## Ubiquitin-conjugating enzyme E2 30 (UBC30) in Arabidopsis thaliana

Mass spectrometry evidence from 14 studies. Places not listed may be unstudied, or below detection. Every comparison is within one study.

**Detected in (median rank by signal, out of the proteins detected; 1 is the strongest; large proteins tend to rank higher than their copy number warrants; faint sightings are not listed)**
mature pollen | rank 400 of 3700 (1 study)
seed | rank 1600 of 7800 (1 study)
root | rank 2600 of 7600 (3 studies, 2100 to 4400)
seedling | rank 2500 of 5400 (4 studies, 2100 to 4200)
cell suspension culture | rank 2400 of 4800 (1 study)
whole plant | rank 4800 of 7600 (2 studies, 3100 to 6500)

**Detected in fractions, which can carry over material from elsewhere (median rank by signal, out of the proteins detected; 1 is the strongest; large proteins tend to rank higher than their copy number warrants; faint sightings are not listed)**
cell suspension culture, soluble fraction | rank 1200 of 6000 (1 study)

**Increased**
seeds of Arabidopsis thaliana accession Cvi-0 vs seeds of Arabidopsis thaliana accession Col-0; Cvi-0 vs Col-0, imbibed seeds, monosomal fraction: 2.3× (n=3)
seeds of Arabidopsis thaliana accession Cvi-0 vs seeds of Arabidopsis thaliana accession Col-0; Cvi-0 vs Col-0, imbibed seeds, polysomal fraction: 3.9× (n=3)
Arabidopsis thaliana plants; nitrogen starvation vs control with nitrogen, in atg8 nine-gene mutant: 1.6× (n=4)

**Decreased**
seeds of Arabidopsis thaliana accession Col-0; imbibed (48 h) vs freshly harvested seeds, polysomal fraction: 3.7× (n=3)